Zinc finger CCHC domain-containing protein 10 (Zcchc10), Mus musculus

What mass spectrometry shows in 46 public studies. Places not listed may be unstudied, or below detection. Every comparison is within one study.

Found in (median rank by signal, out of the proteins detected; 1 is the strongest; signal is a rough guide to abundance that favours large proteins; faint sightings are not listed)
  BV-2 cells	no. 3100 of 7100 (2 studies, 2500 to 3700)
  embryonic stem cells	no. 2900 of 5600 (9 studies, middle half 2400 to 3500)
  CGR8 cells	no. 3000 of 6000 (1 study)
  microglia	no. 3800 of 7200 (2 studies, 3200 to 4400)
  embryonic fibroblasts	no. 3500 of 5500 (3 studies, 1400 to 5400)
  Hepa 1-6 cells	no. 4200 of 7800 (1 study)
  Neuro-2a cells	no. 4100 of 7200 (2 studies, 3800 to 4400)
  IMG microglial cells	no. 4400 of 7700 (2 studies, 4200 to 4600)
  CD8+ T cells	no. 4100 of 6900 (4 studies, 2800 to 4600)
  pluripotent stem cells	no. 4300 of 7000 (1 study)
  primary myoblasts	no. 4100 of 6000 (1 study)
  cytotoxic T cells	no. 4500 of 6600 (1 study)
  T cells	no. 4800 of 7400 (1 study)
  cultured microglia	no. 4800 of 7000 (1 study)
  spinal cord macrophages	no. 5300 of 8400 (1 study)
  activated B cells	no. 5200 of 7800 (2 studies, 4900 to 5600)
  hepatocytes	no. 5200 of 7700 (2 studies, 5000 to 5400)

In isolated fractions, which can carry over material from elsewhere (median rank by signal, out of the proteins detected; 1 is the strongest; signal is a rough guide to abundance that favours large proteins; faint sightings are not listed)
  pluripotent stem cells, chromatin	no. 830 of 5600 (1 study)
  embryonic stem cells, chromatin	no. 940 of 3400 (3 studies, 540 to 1500)
  embryonic stem cells, nucleus	no. 1400 of 6700 (1 study)

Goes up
  GATA-2 -77 enhancer mutant vs wild type, in FACS-sorted blood progenitor cells from mice: 1.6-fold (n=3)
  CD3/CD28 activation for 48 h vs non-stimulated, empty vector, in primary CD4+ T cells from mice transduced with an empty vector: 1.6-fold (n=4)
  CD3/CD28 stimulation for 48 h vs not stimulated, Foxk1 knockout, in CD8+ T cells from wild-type mice: 1.6-fold (n=4)
  XO vs XX wild type, in female 1.8 XX mouse embryonic stem cells: 1.6-fold (n=6)
  late 2-cell embryo vs late 1-cell embryo, in mouse oocytes and preimplantation embryos: quantified only in late 2-cell (n=3)
  zygotene vs leptotene spermatocytes, in sorted male germ cells from mouse testis: quantified only in Zygotene (n=3)

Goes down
  Tmed10 knockout vs non-targeting control sgRNA, in anti-CD3-activated CD8 T cells from spleens of OT-I/Cas9 mice, expanded in culture: 1.6-fold (n=6)
  120 h vs 0 h, in mouse embryonic stem cell-derived gastruloids: quantified only in 0 h (n=3)
  late 1-cell embryo vs MII oocyte, in mouse oocytes and preimplantation embryos: quantified only in MII oocyte (n=3)
  round spermatids vs late diplotene spermatocytes, in sorted male germ cells from mouse testis: 3-fold (n=3)

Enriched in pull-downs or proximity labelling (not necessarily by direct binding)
  PROX1 pull-down vs control IgG, in anti-PROX1 and control IgG chromatin pull-downs from crosslinked nuclear extracts of liver of adult C57BL/6N mice: 2.1-fold (n=4)

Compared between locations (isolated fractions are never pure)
  pDC vs cDC2, in Mus musculus: 1.6-fold higher (n=4)